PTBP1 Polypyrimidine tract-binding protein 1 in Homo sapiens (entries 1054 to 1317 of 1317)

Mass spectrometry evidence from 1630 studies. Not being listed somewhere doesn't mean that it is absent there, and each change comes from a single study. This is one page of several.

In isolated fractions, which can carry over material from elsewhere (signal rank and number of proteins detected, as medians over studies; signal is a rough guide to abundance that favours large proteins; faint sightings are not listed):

induced pluripotent stem cells, mitochondria-enriched membranes	#500 of 3300 (1 study)
neuroblastoma tumoroids, culture medium	#300 of 1200 (1 study)
IMR-5 cells, plasma membrane	#580 of 4500 (1 study)
mesenchymal stem cells, culture medium	#270 of 950 (1 study)
SUIT-2 cells, culture medium	#380 of 1900 (1 study)
HS-5 cells, culture medium	#390 of 1900 (1 study)
adipocytes, culture medium	#360 of 1600 (1 study)
MCF7 cells, nucleus	#280 of 980 (1 study)
HEK293T cells, microsomes	#720 of 6400 (1 study)
MOLM-14 cells, extracellular vesicles	#490 of 2800 (1 study)
BV-173 cells, cell surface	#460 of 2500 (1 study)
OE21 cells, culture medium	#320 of 1200 (1 study)
BJ fibroblasts, protein aggregates	#360 of 1500 (1 study)
PC-3 cells, membranes	#640 of 4600 (1 study)
A431 cells, culture medium	#320 of 1100 (1 study)
Kelly cells, plasma membrane	#560 of 3400 (1 study)
U2OS cells, mitochondria-enriched membranes	#610 of 3900 (1 study)
appendix, lysosome-enriched fraction	#450 of 2100 (1 study)
red blood cells, membranes	#320 of 1100 (1 study)
HEK293 cells, mitochondria	#550 of 3100 (6 studies, 330 to 690)
SH-SY5Y cells, extracellular neuromelanin-like granules	#430 of 1900 (1 study)
HEK293T cells, mitochondria	#530 of 2800 (2 studies, 410 to 640)
LNCaP cells, extracellular vesicles	#620 of 3800 (1 study)
MDA-MB-231 cells, culture medium	#520 of 2700 (3 studies, 86 to 530)
liver, low-speed pellet	#610 of 3600 (1 study)
MDA-MB-231 cells, cytosol	#670 of 4200 (1 study)
lung, soluble fraction	#500 of 2300 (1 study)
HBEC34-KT cells, culture medium	#390 of 1400 (1 study)
BEL-1 cells, cell surface	#510 of 2300 (1 study)
MIA PaCa-2 cells, soluble fraction	#470 of 2000 (1 study)
RS4;11 cells, cell surface	#540 of 2600 (1 study)
bone marrow mesenchymal stromal cells, culture medium	#470 of 1900 (1 study)
MCF10A cells, extracellular vesicles	#480 of 2100 (1 study)
HCT116 cells, extracellular vesicles	#460 of 1800 (1 study)
16HBE14o- cells, microvesicles (Homo sapiens with Mycobacteroides abscessus)	#720 of 4500 (1 study)
Jurkat cells, extracellular vesicles	#730 of 4600 (1 study)
MDA-MB-231 cells, membranes	#710 of 4300 (1 study)
bronchial epithelial cells, mucus	#700 of 4000 (1 study)
COLO 205 cells, extracellular vesicles	#520 of 2100 (1 study)
virions (Human betaherpesvirus 5 with Homo sapiens)	#540 of 2300 (2 studies, 360 to 720)
MDA-MB-231 cells, extracellular vesicles	#500 of 2000 (2 studies, 470 to 540)
kidney tubulointerstitium, extracellular matrix-enriched fraction	#450 of 1500 (1 study)
myoblasts, membranes	#630 of 3000 (1 study)
neuroblastoma xenograft, plasma membrane	#760 of 4300 (1 study)
IMR-90 cells, insoluble fraction	#1000 of 7300 (1 study)
AMO-1 cells, cell surface	#680 of 3300 (3 studies, 120 to 800)
liver, microsomes	#740 of 3800 (1 study)
REH cells, cell surface	#570 of 2300 (1 study)
skin, amyloid fibril extract	#520 of 1900 (1 study)
nasal epithelial cells, mucus	#760 of 4000 (1 study)
WI-26 fibroblasts, culture medium	#540 of 2000 (1 study)
U2OS cells, mitochondrial membranes	#730 of 3600 (1 study)
Caco-2 cells, membranes	#630 of 2600 (1 study)
RKO cells, culture medium	#580 of 2200 (1 study)
HAP1 cells, mitochondria	#650 of 2700 (1 study)
SUP-B15 cells, cell surface	#600 of 2300 (1 study)
KOPN-8 cells, cell surface	#600 of 2100 (1 study)
LAPC-4 cells, extracellular vesicles	#970 of 5600 (1 study)
TOM-1 cells, cell surface	#630 of 2300 (1 study)
BxPC-3 cells, culture medium	#670 of 2600 (1 study)
retinal pigment epithelium, mitochondria-enriched fraction	#870 of 4100 (1 study)
BEAS-2B cells, cytoplasm	#860 of 3800 (1 study)
MDA-MB-468 cells, culture medium	#690 of 2400 (1 study)
fibroblasts, organelles	#1200 of 6700 (1 study)
virions (Zaire ebolavirus with Homo sapiens)	#830 of 3300 (1 study)
fibroblasts, mitochondria-enriched membranes	#800 of 3100 (1 study)
EBV B lymphoblastoid cells, cell surface	#760 of 2700 (1 study)
ARH-77 cells, cell surface	#730 of 2500 (1 study)
fetal cortex cerebroids, insoluble extracellular matrix fraction	#740 of 2500 (1 study)
MRC-5 cells, membranes	#780 of 2800 (1 study)
HEK293T cells, extracellular vesicles	#960 of 4200 (1 study)
L363 cells, cell surface	#840 of 3000 (1 study)
iPSC-derived astrocytes, extracellular vesicles (Homo sapiens with JC polyomavirus)	#930 of 3600 (1 study)
iPSC-derived cortical neurons, insoluble fraction	#910 of 3200 (1 study)
RPMI 8226 cells, cell surface	#1000 of 3400 (1 study)
fibroblasts, organelles (Homo sapiens with Murine respirovirus)	#1400 of 6700 (1 study)
K562 cells, NP-40-soluble fraction	#1300 of 5400 (1 study)
iPSC-derived astrocytes, extracellular vesicles	#1100 of 3600 (1 study)
retina, RIPA buffer extract	#1300 of 4600 (1 study)
A549 cells, early endosomes (Homo sapiens with Influenza A virus)	#2000 of 7400 (1 study)
A549 cells, late endosomes (Homo sapiens with Influenza A virus)	#2100 of 7200 (1 study)

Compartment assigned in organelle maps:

nucleus	U2OS cells, NCI-H1568 cells, NCI-H2009 cells, HEK293 cells, THP-1 cells

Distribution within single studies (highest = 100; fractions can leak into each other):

neural progenitor cells 100, induced pluripotent stem cells 61, cortical neurons 13
embryoid bodies 100, induced pluripotent stem cells 84, foreskin fibroblasts 57
MOLM-13 cells 100, KG-1a cells 98, PL-21 cells 97, Mono-Mac-6 cells 95, down to HL-60 cells 48
KYSE-270 cells 100, TT cells 58, COR-L24 cells 53, SU.86.86 cells 47
embryonic stem cells 100, 2102Ep cells 96, foreskin fibroblasts 44
medial ganglionic eminence 100, dorsal subventricular zone 63, lateral ganglionic eminence 59, cerebellar white matter 48, down to subplate 16
PNT2 cells membranes 100, SK-BR-3 cells membranes 50, Caco-2 cells membranes 30
fractions of trophectoderm stem cells: whole 100, nanovesicles 80, extracellular vesicles 9
stromal vascular fraction 100, white adipose tissue 59, adipocytes 34
Panc 10.05 cells 100, HPAC cells 92, SW1990 cells 88, PANC-1 cells 52, down to AsPC-1 cells 28
PANC-1 cells 100, PANC-1 and stellate cell co-culture 82
bone marrow reticulocytes 100, reticulocytes 35, red blood cells 15
gastric tumor tissue immune cells 100, gastric tumor tissue 80, gastric tumor stroma 49
fractions of neural stem cells: nucleus 100, cytosol 26, whole 26
fractions of HEK293T cells: whole 100, microsomes 89, REEP5-positive ER membrane vesicles 48
fractions of MDA-MB-231 cells: blebbisomes 100, large extracellular vesicles 66, small extracellular vesicles 54, motile vesicles 47

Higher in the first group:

COVID-19 patients vs healthy controls, in high-abundance-protein-depleted serum from adult humans: 1.3x (n=7)
CHIR99021 plus IFN-gamma vs untreated, in concentrated conditioned medium of human bone marrow-derived multipotent stromal cells cultured in serum-free medium: 1.6x (n=4)
bone marrow (immature) reticulocytes vs circulating reticulocytes, in human bone marrow reticulocytes vs human circulating reticulocytes isolated from peripheral blood: 2.8x (n=4)
triple-negative breast tumor vs matched adjacent non-tumor tissue, in surgically resected breast tissue from patients with triple-negative breast cancer: 1.6x (n=9)
colon tumour vs non-tumour mucosa, in extracellular vesicles isolated from the interstitium of human colon tissue: 1.4x (n=10)
eosinophilic esophagitis vs healthy control, in esophageal epithelial biopsies from adults: 1.6x (n=10)
ATPAF1, ATPAF2 and FMC1 triple knockout vs wild type, in mitoplasts from human HEK293 cells: 1.5x (n=2)
JC polyomavirus infection (day 14) vs mock infection, in small extracellular vesicles from the supernatant of human iPSC-derived astrocytes: 1.6x (n=4)
JC polyomavirus infection (day 21) vs mock infection, in small extracellular vesicles from the supernatant of human iPSC-derived astrocytes: 2.1x (n=4)
JC polyomavirus infection (day 28) vs mock infection, in small extracellular vesicles from the supernatant of human iPSC-derived astrocytes: 2.9x (n=4)
TNFα and IL-1β stimulation (14 days) vs unstimulated, in small extracellular vesicles from the supernatant of human iPSC-derived astrocytes: 5.5x (n=5)
day 7 of differentiation vs day 0 iPSCs, in human Ff-I01 iPSCs differentiated into hepatocyte-like cells in 2D culture: 1.7x (n=3)
activation for 6 h vs unstimulated, in human Jurkat T cells: 1.6x (n=3)
10-fold excess cysteine vs complete medium (24 h), in human K562 cells: 1.7x (n=4)
lymphocyte-rich hepatocellular carcinoma vs adjacent normal tissue, in formalin-fixed paraffin-embedded liver tissue from patients with hepatocellular carcinoma: 2.1x (n=13)
palbociclib (7 days) vs DMSO, in serum-free culture medium of human MDA-MB-231 breast cancer cells: 1.4x (n=3)
pancreatoblastoma vs normal, in formalin-fixed paraffin-embedded pancreas tissue from people: 2x (n=9)
synovial sarcoma vs undifferentiated pleomorphic sarcoma, in formalin-fixed paraffin-embedded soft tissue sarcoma tumours from patients: 1.8x (n=8)
SW620 vs SW480 cells, in human SW620 colorectal adenocarcinoma cells vs human SW480 colorectal adenocarcinoma cells: 1.4x (n=3)
semantic dementia vs non-demented controls, in laser-microdissected grey matter of temporal cortex from human post-mortem brain: 1.5x (n=22)
PMA (24 h) vs untreated, in CAPN2 knockout cells, in human CAPN2-knockout THP-1 cells: 1.5x (n=4)
TNF plus cycloheximide (24 h) vs before treatment, in culture supernatant of human THP-1 cells: 3x (n=4)
H2O2 (20 min) vs untreated, in chromatin fraction of human U2OS cells: 1.8x (n=4)
H2O2 (60 min) vs untreated, in chromatin fraction of human U2OS cells: 2.7x (n=4)
TNF plus Smac mimetic plus IDN-6556 (3 h) vs untreated, in culture supernatant of human U937 cells: 1.7x (n=4)
TNF plus Smac mimetic plus IDN-6556 (7 h) vs untreated, in culture supernatant of human U937 cells: 2.2x (n=4)
stage T2-T3 grade 3 vs stage Ta grade 1 tumours, in urothelial bladder cancer tissue from patients: 1.9x (n=6)
reconditioning with whole blood vs decellularized, in tissue-engineered human veins: 2.3x (n=15)

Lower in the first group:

22Rv1 prostate cancer cells vs benign RWPE-1 cells, both in MEM, in human 22Rv1 prostate cancer cells vs human RWPE-1 benign prostate epithelial cells: 1.6x (n=3)
adipogenic differentiation (14 days) vs undifferentiated, in human bone marrow-derived mesenchymal stromal cells expanded in culture: 1.7x (n=5)
BT-549 triple-negative breast cancer cells vs non-tumorigenic MCF-10A cells, in human BT-549 breast cancer cells vs human MCF-10A breast epithelial cells: 1.7x (n=9)
TWS119 (7 µmol/L) vs DMSO, in chronically stimulated human primary CD8+ T cells expanded in culture: 2x (n=3)
day 70 vs day 0 of differentiation, in human cerebral organoids derived from stem cells: 1.8x (n=4)
day 120 vs day 0 of differentiation, in human cerebral organoids derived from stem cells: 2x (n=4)
neurons vs neural progenitor cells, in cortical neurons differentiated from human induced pluripotent stem cells vs neural progenitor cells differentiated from human induced pluripotent stem cells: 8.1x (n=6)
cortical organoids (IDMA medium) vs undifferentiated iPSCs, in 10-week cortical organoids differentiated from human induced pluripotent stem cells vs human induced pluripotent stem cells (UCLiOO017-A-1 line): 8.7x (n=3)
cortical organoids (BrainPhys medium) vs undifferentiated iPSCs, in 10-week cortical organoids differentiated from human induced pluripotent stem cells vs human induced pluripotent stem cells (UCLiOO017-A-1 line): 23x (n=3)
14 days of differentiation (PBS) vs undifferentiated, in human neural stem cells differentiated in culture for 14 days vs human neural stem cells in culture: 1.9x (n=3)
90 days of differentiation vs undifferentiated stem cells, in human neocortex-derived neuroepithelial stem cell cultures: 5.4x (n=3)
neoplastic parenchyma vs histologically healthy acinar parenchyma, in microdissected parenchymal regions of pancreas from pancreatic ductal adenocarcinoma patients: 1.7x (n=9)
5 µM FRB44 vs untreated, in patient-derived GNS166 glioma stem cells cultured as adherent neural stem cell cultures: 1.7x (n=4)
5 µM FRB56 vs untreated, in patient-derived GNS166 glioma stem cells cultured as adherent neural stem cell cultures: 1.8x (n=4)
TSPAN3 overexpression vs CD63 overexpression, in extracellular vesicles from human HEK-293T cells: 1.5x (n=3)
LYSET knockout vs wild type, in lysosomes purified from human HEK293T cells: 2.2x (n=3)
day 11 vs day 7 of culture, in human hematopoietic stem cells cultured ex vivo: 1.6x (n=4)
day 12 of hepatogenic differentiation vs day 0 undifferentiated, in human induced pluripotent stem cells undergoing hepatogenic differentiation: 1.7x (n=4)
ATRA (10 µM, 72 h) vs no ATRA, wild type, in human HL-60 cells: 1.6x (n=2)
miR-940 overexpression vs control pre-miR transfection, in human HT-1080 fibrosarcoma cells: 1.5x (n=4)
50 µM mitragynine (24 h) vs DMSO vehicle, in human HT-29 colorectal adenocarcinoma cells: 1.6x (n=5)
ionizing radiation-induced senescence vs proliferating cells, in human hTERT RPE-1 retinal pigment epithelial cells: 1.8x (n=4)
MERS-CoV infection (24 h) vs mock, in human Huh7 hepatoma cells: 1.3x (n=3)
day 7 vs day 0 of differentiation, in human imBMEP-A immortalized bone marrow erythroid progenitor cells: 1.7x (n=8)
Ngn2-induced neurons (18 days) vs hiPSCs, in human hiPSC-derived Ngn2-induced neurons vs human hiPSCs: 7.8x (n=2)
day 1 vs day 0 of neuronal differentiation, in H9 human embryonic stem cells differentiating into induced neurons by NGN2 induction: 1.5x (n=2)
day 2 vs day 0 of neuronal differentiation, in H9 human embryonic stem cells differentiating into induced neurons by NGN2 induction: 1.6x (n=2)
day 4 vs day 0 of neuronal differentiation, in H9 human embryonic stem cells differentiating into induced neurons by NGN2 induction: 1.7x (n=2)
day 6 vs day 0 of neuronal differentiation, in H9 human embryonic stem cells differentiating into induced neurons by NGN2 induction: 1.9x (n=2); this study has 3 more such comparisons
9 days of differentiation vs undifferentiated iPSCs, in human iPSC-derived NGN2-induced glial-free excitatory neurons (igNeurons) differentiated from iPSCs: 5x (n=3)
day 15 vs day 9 of differentiation, in human iPSC-derived NGN2-induced glial-free excitatory neurons (igNeurons) differentiated from iPSCs: 2.2x (n=3)
day 21 vs day 15 of differentiation, in human iPSC-derived NGN2-induced glial-free excitatory neurons (igNeurons) differentiated from iPSCs: 2.1x (n=3)
day 40 neurons vs undifferentiated iPSCs, in human iPSC-derived NGN2-induced glial-free excitatory neurons (igNeurons) differentiated from iPSCs: 15x (n=3)
day 7 of neuronal induction vs undifferentiated iPSCs, in human iPSC-derived cells carrying doxycycline-inducible NGN2, cultured feeder-free: 3x (n=3)
day 14 of neuronal induction vs undifferentiated iPSCs, in human iPSC-derived cells carrying doxycycline-inducible NGN2, cultured feeder-free: 3.4x (n=3)
day 60 vs day 5 of maturation, wild type, in human iPSC-derived cardiomyocytes: 5.3x (n=3)
day 60 vs day 5 of maturation, cTnC D65A mutant, in human iPSC-derived cardiomyocytes: 2.8x (n=3)
day 7 of neuronal differentiation vs undifferentiated iPSCs, in human KOLF2.1J iPSCs differentiated into neurons in culture: 2.7x (n=5)
day 10 of neuronal differentiation vs undifferentiated iPSCs, in human KOLF2.1J iPSCs differentiated into neurons in culture: 4.8x (n=5)
day 14 of neuronal differentiation vs undifferentiated iPSCs, in human KOLF2.1J iPSCs differentiated into neurons in culture: 7.6x (n=5)
day 21 of neuronal differentiation vs undifferentiated iPSCs, in human KOLF2.1J iPSCs differentiated into neurons in culture: 12x (n=5)
day 28 of neuronal differentiation vs undifferentiated iPSCs, in human KOLF2.1J iPSCs differentiated into neurons in culture: 14x (n=5)
MYLIP knockdown vs non-targeting control, in lysosomes isolated by Lyso-IP from human K562 CRISPRi cells (total lysosomal extract): 1.4x (n=3)
ATP6V1E1 knockdown vs non-targeting control, in lysosomes isolated by Lyso-IP from human K562 CRISPRi cells (total lysosomal extract): 2x (n=3)
differentiation day 3 (72 h) vs proliferating myoblasts (day -1), in immortalized human KM155C25 skeletal muscle satellite cells: 1.6x (n=3)
differentiation day 4 (96 h) vs proliferating myoblasts (day -1), in immortalized human KM155C25 skeletal muscle satellite cells: 1.8x (n=3)
day 15 of differentiation vs day 0, wild type, in human LUHMES cells differentiated towards neurons in culture: 1.7x (n=3)
M1 macrophages vs monocytes, in monocyte-derived myeloid cells from healthy human blood donors vs monocytes from healthy human blood donors: 1.8x (n=3)
M2 macrophages vs monocytes, in monocyte-derived myeloid cells from healthy human blood donors vs monocytes from healthy human blood donors: 2x (n=3)
palbociclib (7 days) vs DMSO, in serum-containing medium, in human MDA-MB-231 breast cancer cells: 1.4x (n=2)
CPYPP (10 µM, 24 h) vs untreated, in human MDA-MB-435 cells: 1.9x (n=2)
differentiation time point 10 vs time point 1, in human iPSC-derived patterned motor neurons: 2.8x (n=2)
3D neurosphere culture vs 2D monolayer culture, in iPSC-derived neural stem cells from human donors: 1.9x (n=5)
CREB knockdown vs control, in human neuroblastoma cells: 1.6x (n=3)
wheldone (1 µM, 24 h) vs DMSO, in human OV231 ovarian cancer cells: 1.5x (n=3)
PC3 prostate cancer cells vs benign RWPE-1 cells, both in MEM, in human PC3 prostate cancer cells vs human RWPE-1 benign prostate epithelial cells: 1.9x (n=3)
day 18 vs day 0 of neuronal induction, 2D culture, in human ReNcell neural stem cells differentiated into neurons: 1.6x (n=2)
day 18 vs day 0 of neuronal induction, 3D culture, in human ReNcell neural stem cells differentiated into neurons: 1.6x (n=2)
palbociclib alone (enlarged) vs palbociclib plus Torin1 for 6 days, in human RPE1 cells arrested in G1 with palbociclib: 1.3x (n=3)
6 h recovery vs no recovery after 1.75 mM formaldehyde, wild type, in DNA-cross-linked proteins purified (PxP) from human RPE1 cells: 4.4x (n=3)
6 h recovery vs no recovery after 1.75 mM formaldehyde, CSB knockout, in DNA-cross-linked proteins purified (PxP) from human RPE1 cells: 6.3x (n=3)
differentiated vs undifferentiated, wild type, in human SH-SY5Y neuroblastoma cells: 1.7x (n=3)
leiomyosarcoma vs undifferentiated pleomorphic sarcoma, in formalin-fixed paraffin-embedded soft tissue sarcoma tumours from patients: 1.6x (n=10)
day 90 vs day 60, in intact dorsal forebrain-enriched telencephalic organoids grown from human H9 embryonic stem cells: 1.4x (n=3)
TA shRNA knockdown vs no knockdown, both with doxycycline for 9 days, in human WaGa Merkel cell carcinoma cells: 1.5x (n=3)

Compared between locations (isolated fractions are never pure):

embryonal carcinoma cells vs foreskin fibroblasts, in Homo sapiens: 2.4x higher (n=3)
primary adipocytes vs stromal vascular fraction, in Homo sapiens: 2.8x lower (n=7)
anion exchange early peak vs protein extract, in guanidine-HCl extracts of thoracic aortic aneurysm tissue from patients: 7.5x lower (n=3)
anion exchange late peak vs protein extract, in guanidine-HCl extracts of thoracic aortic aneurysm tissue from patients: 79x lower (n=4)
heparin cation exchange peak vs protein extract, in guanidine-HCl extracts of thoracic aortic aneurysm tissue from patients: 12x higher (n=4)
nucleus vs cytosol, resting cells, in Homo sapiens CD4+ T cells: 2.7x higher (n=3)
isolated cerebral vessels vs bulk cortical tissue, in cortical brain tissue of healthy adult humans: 2x higher (n=4)
cortical plate vs ventricular zone, in microdissected layers of human developing neocortex: 6x lower (n=4, technical repeats)
nucleus vs cytoplasm in mock-infected cells, in Homo sapiens cultured cells: 15x higher (n=4)
supermeres vs extracellular vesicle pellet, 2D culture, in conditioned medium of human DiFi colorectal cancer cells: 2.2x higher (n=3)
dorsal subventricular zone vs cerebral cortex, in formalin-fixed paraffin-embedded mid-gestation human fetal brain tissue (14-16 gestational weeks): 2.6x higher (n=6)
embryonic stem cells vs foreskin fibroblasts, in Homo sapiens: 2.2x higher (n=3)
epithelium overlying fibroblastic foci vs IPF alveoli, in laser-capture microdissected formalin-fixed lung tissue from humans: 2.6x higher (n=11)
fibroblastic foci vs IPF alveoli, in laser-capture microdissected formalin-fixed lung tissue from humans: 2.7x higher (n=12)
fibroblasts vs iPSCs, in Homo sapiens: 1.5x lower (n=3)
foreskin fibroblasts vs H9 embryonic stem cells, in Homo sapiens: 1.4x lower (n=3)
foreskin fibroblasts vs HS980 embryonic stem cells, in Homo sapiens: 1.5x lower (n=3)
nuclear vs cytoplasmic fraction, mock-infected, in Homo sapiens foreskin fibroblasts: 7.8x higher (n=3)
tumor cell regions vs cancer-associated fibroblast regions, in Homo sapiens: 1.6x higher (n=3)
red HAVOC partition vs bulk section, in FFPE IDH-wild-type glioblastoma tissue sections: 1.6x higher (n=3)
plasma membrane vs crude membrane in hCMEC/D3 cells, in Homo sapiens hCMEC/D3 cells: 1.8x lower (n=3)
nuclear fraction vs cytoplasmic fraction, in Homo sapiens HEK293F cells: 5.9x higher (n=4)
HUVECs vs iPSCs, in Homo sapiens: 1.9x lower (n=3)
100,000 g pellet vs 10,000 g pellet, in extracellular vesicles from conditioned medium of human Jurkat cells: 1.9x lower (n=3)
nucleus vs whole cell input, in human neural stem cells: 3.5x higher (n=4)
nucleus vs cytosol, in human neural stem cells: 3.8x higher (n=4)
hSYN1::dTomato+ neurons vs SOX2::EGFP+ progenitors at day 40, in Homo sapiens: 1.7x lower (n=3)
hSYN1::dTomato+ neurons vs SOX2::EGFP+ progenitors at day 60, in Homo sapiens: 2x lower (n=3)
hSYN1::dTomato+ neurons vs SOX2::EGFP+ progenitors at day 90, in Homo sapiens: 2.1x lower (n=3)
hSYN1::dTomato+ neurons vs SOX2::EGFP+ progenitors at day 120, in Homo sapiens: 1.9x lower (n=3)
ductal organoids vs exocrine tissue, in Homo sapiens: 3.1x higher (n=2)
stroma vs tumor epithelium, in Homo sapiens: 1.8x lower (n=15)
RKO cells vs iPSCs, in Homo sapiens: 1.5x lower (n=3)
skull vs pelvis, in Homo sapiens: 1.6x lower (n=15)
skull vs vertebra, in Homo sapiens: 1.6x lower (n=15)
tumor cell compartment vs stroma compartment, primary tumor, in Homo sapiens: 2.8x higher (n=12)
small extracellular vesicles vs cell lysate, in human SW480 colorectal cancer cells: 63x lower (n=3)
large extracellular vesicles vs cell lysate, in human SW480 colorectal cancer cells: 27x lower (n=3)
small membrane-bound remnants vs cell lysate, in human SW480 colorectal cancer cells: 3.6x lower (n=3)
small extracellular vesicles vs cell lysate, in human SW620 colorectal cancer cells: 110x lower (n=3)
large extracellular vesicles vs cell lysate, in human SW620 colorectal cancer cells: 11x lower (n=3)
small membrane-bound remnants vs cell lysate, in human SW620 colorectal cancer cells: 4.4x lower (n=3)
extracellular vesicles vs whole cell lysate, in Homo sapiens trophectoderm stem cells: 10x lower (n=6)
whole adipose tissue vs stromal vascular fraction, in Homo sapiens: 1.6x lower (n=7)

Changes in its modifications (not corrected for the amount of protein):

K137 ubiquitination (GlyGly-Lys) (P26599): SARS-CoV-2 infection (24 h) vs mock, in human A549-ACE2 cells: 2x higher (n=4)
K218 ubiquitination (GlyGly-Lys) (P26599): SARS-CoV-2 infection (24 h) vs mock, in human A549-ACE2 cells: quantified only in SARS-CoV-2 24 h (n=4)
K454 ubiquitination (GlyGly-Lys) (P26599): SARS-CoV-2 infection (24 h) vs mock, in human A549-ACE2 cells: 2.8x higher (n=4)
K554 GlyGly(K) remnant of ubiquitin and ISG15 conjugation (P26599): ISG15 knockdown vs control, in lipid droplets isolated from oleic acid-treated, Mycobacterium tuberculosis-infected human THP-1 macrophages: 2.1x lower (n=3)
S141 phosphorylation (P26599): cisplatin for 24 h vs untreated, V5-CT45 cells, in human OVCAR5 ovarian cancer cells: 5.2x higher (n=4)
S141 phosphorylation (P26599): vvDD-IL2 vaccinia virus infection vs mock, in human PANC-1 pancreatic carcinoma cells: 1.6x lower (n=4)
S141 phosphorylation (P26599): okadaic acid vs untreated, in human retinal pigment epithelial cells: 1.3x lower (n=3)
S141 phosphorylation (P26599): DYRK1B-SFB overexpression (doxycycline, 36 h) vs DYRK1B control line, in human RPE1 epithelial cells: 1.4x lower (n=2)
S141 phosphorylation (P26599): DYRK1A(WT)-SFB overexpression vs parental, in human RPE-1 retinal pigment epithelial cells: 1.3x lower (n=4)
S141 phosphorylation (P26599): 4 days vs 0 min of differentiation, in human pluripotent stem cells differentiating into cerebral organoids: 1.4x higher (n=4)
S141 phosphorylation (P26599): 10 µM ALGERNON (72 h) vs untreated, in human U251 glioblastoma cells: 9.7x lower (n=4)
S156 phosphorylation (P26599): 10% serum (10 min) vs untreated, in human cardiac myocytes (HCM) in culture: 3.8x lower (n=4)
S32 phosphorylation (P26599): vvDD-IL2 vaccinia virus infection vs mock, in human PANC-1 pancreatic carcinoma cells: 4.2x higher (n=4)
S33 phosphorylation (P26599): vvDD-IL2 vaccinia virus infection vs mock, in human PANC-1 pancreatic carcinoma cells: 3.5x higher (n=4)
S35 phosphorylation (P26599): vvDD-IL2 vaccinia virus infection vs mock, in human PANC-1 pancreatic carcinoma cells: 4.1x higher (n=4)
S459 phosphorylation (P26599): 30 min anti-IgM stimulation vs unstimulated, both with DMSO solvent, in human BL-2 Burkitt lymphoma cells: 1.4x lower (n=2)
S459 phosphorylation (P26599): tamoxifen-resistant (TAMR) vs parental, both serum-starved and unstimulated, in human MCF7 breast cancer cells: 5.6x higher (n=3)
S459 phosphorylation (P26599): 18 nM carfilzomib (24 h) vs DMSO, in human MM.1S multiple myeloma cells: 14x higher (n=3)
S459 phosphorylation (P26599): vvDD-IL2 vaccinia virus infection vs mock, in human PANC-1 pancreatic carcinoma cells: 2.3x lower (n=4)
S459 phosphorylation (P26599): copanlisib plus subasumstat (24 h) vs vehicle control (24 h), in human pancreatic ductal adenocarcinoma cells: 1.6x higher (n=3)
S459 phosphorylation (P26599): 4 days vs 0 min of differentiation, in human pluripotent stem cells differentiating into cerebral organoids: 1.4x lower (n=4)
S459 phosphorylation (P26599): 8 days vs 0 min of differentiation, in human pluripotent stem cells differentiating into cerebral organoids: 1.4x lower (n=4)
S459 phosphorylation (P26599): LB-100 (4 µM, 12 h) vs untreated, in human SW-480 colorectal adenocarcinoma cells: 3.2x higher (n=4)
S459 phosphorylation (P26599): 10 µM ALGERNON (72 h) vs untreated, in human U251 glioblastoma cells: 1.7x higher (n=4)
S485 phosphorylation (P26599): 10% serum (10 min) vs untreated, in human ML-1 cells: 3.2x lower (n=4)
S490 phosphorylation (P26599): 10% serum (10 min) vs untreated, in human BT-474 cells: 2.1x lower (n=4)
S490 phosphorylation (P26599): 10% serum (10 min) vs untreated, in human cardiac myocytes (HCM) in culture: 2.7x higher (n=4)
S490 phosphorylation (P26599): 10% serum (10 min) vs untreated, in human ML-1 cells: 2.2x lower (n=4)
Y127 phosphotyrosine (P26599): ETC-159 (56 h) vs vehicle, in orthotopic xenograft tumours of human HPAF-II pancreatic cancer cells in NSG mice: 1.6x lower (n=5)